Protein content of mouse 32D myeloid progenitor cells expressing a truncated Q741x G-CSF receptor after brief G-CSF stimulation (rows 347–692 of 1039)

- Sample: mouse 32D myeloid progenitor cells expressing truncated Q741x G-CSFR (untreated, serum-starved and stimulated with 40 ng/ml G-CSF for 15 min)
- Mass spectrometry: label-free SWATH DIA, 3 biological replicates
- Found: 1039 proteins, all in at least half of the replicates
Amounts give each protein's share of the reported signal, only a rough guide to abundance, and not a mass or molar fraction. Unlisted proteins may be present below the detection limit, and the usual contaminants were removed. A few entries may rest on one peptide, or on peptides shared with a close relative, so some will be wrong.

gene,share (ppm)
Mthfd1,640
Sptbn1,640
Lxn,640
Cap1,640
Elavl1,640
Arl6ip5,630
Ddx17,630
Glb1,630
Tufm,630
Xpnpep1,630
Dpysl2,630
Trim28,630
Ganab,620
Sae1,620
Dnm1l,620
H2bc4,620
Rpl23a,620
Wdr3,610
Vcl,610
Slc3a2,610
Dnm2,610
Cct6a,600
Acly,600
Tpd52l2,600
Celf2,600
Prpf8,590
S100a4,590
Samm50,590
Prkcsh,590
Ndufa9,590
Hibadh,580
Mat2b,580
Plec,580
Dhx15,580
Eif3f,580
Idh2,570
Uba1,570
Impdh2,570
Anxa11,570
Arpc5,560
Pgm1,550
Upf1,540
Spcs2,540
Ube2d3,540
P10404,540
Bak1,540
Grhpr,540
Lrpprc,530
Hdac1,530
Rpl21,530
Raly,530
Actr2,520
Ncf2,520
Ndufs7,520
Idi1,520
Blmh,520
Cd44,510
Glrx3,510
Ptbp1,510
Arpc2,510
Mcm6,510
Hspbp1,510
Aifm1,510
Dnajb11,510
Sfpq,500
Psma5,500
Echs1,500
Vapa,500
Gpd2,500
Ctsb,500
Abracl,500
Cd47,500
Snrnp40,490
Arpc1b,490
Srsf2,490
Copb1,490
Rpl12,490
Srp54,490
Hp1bp3,490
Ndufs3,480
Lamtor1,480
Ndufa4,480
Rpl10a,480
Erp29,470
Tpm3,470
Slc25a12,470
Fkbp3,470
Snrpd2,470
Aprt,470
Rps27a,460
Eftud2,460
Mtch2,460
Tmem33,460
Yars1,450
Hsd17b11,450
Arcn1,450
Hnrnpa1,450
Tsn,450
Rpl3,450
Efhd2,440
Aldoa,440
Ddb1,440
Ak2,430
Ube2k,430
Prdx2,430
Atp6v0d1,430
Dstn,430
Prkacb,430
Tcerg1,430
Rps11,420
Actr3,420
Kpnb1,420
Muc13,420
Uqcrc1,420
Cdc42,420
Eif3l,420
Rhoa,410
Glod4,410
Eif3k,410
Psmd1,410
Rsu1,410
Lasp1,400
Akr1c13,400
Grb2,400
Sarnp,400
Hsd17b10,400
Nsdhl,400
Fh,400
Ddx46,390
Pgrmc1,390
Txndc17,390
Psat1,390
Ctsz,390
Ostc,380
Lgals3bp,380
Wdr82,380
Uqcr10,380
Eif4g1,380
Pck2,380
Pdk3,380
Ctsd,380
Psmd13,380
Rpl23,380
Snrpa1,380
Dcps,370
Hdlbp,370
Psmc6,370
Rps21,360
Pepd,360
Tpr,360
Cab39,360
Ddx39a,360
Dnpep,360
Atp6v1g1,360
Tm9sf1,360
Rad23b,360
Pgam1,350
Gpatch4,350
Ecpas,350
Sugt1,350
Acaa1a,350
Myg1,350
Caprin1,350
Rpl35a,350
Asph,340
Nsfl1c,340
Actn1,340
Shmt1,340
Eif3b,340
Elp3,340
Gsn,340
Vps26a,340
Stmn1,330
Prep,330
Erlin2,330
Cycs,330
Sfxn1,330
Rtcb,330
Lbr,330
Psmd4,330
Ppp2r1a,330
Arhgap1,330
Snx3,330
Hsph1,330
Cyb5a,320
Vamp8,320
Gfpt1,320
Trnt1,320
Ipo5,310
Uap1l1,310
Hmgb2,310
Eif2s1,310
Tuba8,310
Septin7,310
Atp6v1b2,310
Npepps,310
Nudt5,310
Arpc5l,310
Galk1,310
Ndufs2,310
Hadha,310
Psma7,300
Sdhc,300
Smarcc1,300
Set,300
Itgb2,300
Rtn4,300
Spcs3,300
Eif4e,300
Gpx4,300
Psmd5,290
Tnpo1,290
Ogdh,290
Psmc2,290
Lpcat3,290
H2-D1,290
Drg1,290
Gnpda1,290
Srp9,290
Acadsb,280
Ranbp2,280
Tmpo,280
Gmfb,280
Pcyt1a,280
Gusb,280
Atp1b3,280
Samhd1,280
Chd4,280
Oxsr1,270
Ik,270
Idh1,270
Psmb6,270
Naa15,270
Psma2,270
Snrpd1,270
Vwa5a,270
Smc2,260
Mat2a,260
Cyc1,260
Scin,260
Myl6,260
Slc25a3,260
Copg1,260
Dnaja2,260
Capza2,260
Eif3d,260
Psmd6,250
Serbp1,250
Ywhah,250
Ddt,250
Rab14,250
Plin3,250
Umps,250
Pcnp,250
Ak4,250
Pacsin2,250
Ptges3,250
Ppp1r7,250
Cmtm7,250
Pdcd6,240
Uba2,240
Epx,240
Eif3i,240
Fkbp4,240
Xpo1,240
Pygb,240
Rpl32,240
Rbm39,240
Rpia,240
Carm1,240
Ap2a1,240
Pgrmc2,240
Atl3,240
Uqcrc2,240
Gfus,240
Gart,240
Psmc1,240
Npm3,240
Lsm3,240
Cacybp,240
Nip7,240
Tagln2,240
Atp5pd,240
Arl1,230
Tpp1,230
Psmc3,230
Kpna2,230
Rdx,230
Acp1,230
Eif5,230
Bzw1,220
Acot13,220
Uchl5,220
Hmgb1,220
Gnb2,220
Twf1,220
Ube2i,220
Anxa1,220
Lims1,210
H1-1,210
Rpl8,210
Eif4g2,210
Dock2,210
Txnrd1,210
Ywhag,210
G3bp1,210
Acsl4,210
Swap70,200
Ddx39b,200
Ttll12,200
Exosc2,200
Atp5me,200
Snrpa,200
Cstb,200
Kif5b,200
Ptgs1,200
Flnb,200
Otub1,200
Top2a,200
Tmco1,200
Vps29,190
Bsg,190
Nmt1,190
Ndufb10,190
Rtn3,190
Prkaca,190
Cyb5b,190
Ppp1cb,190
Slc2a3,190
Pfdn2,190
Aldh16a1,190
Psmb3,190
Sar1b,190
Gtpbp1,190
Nfu1,190
Esyt2,190
Acy1,190
Oxct1,190
Fth1,180
Hyou1,180
Arhgef1,180
Nop56,180
Sdha,180
Snrpd3,180
Septin11,180
Kpna3,180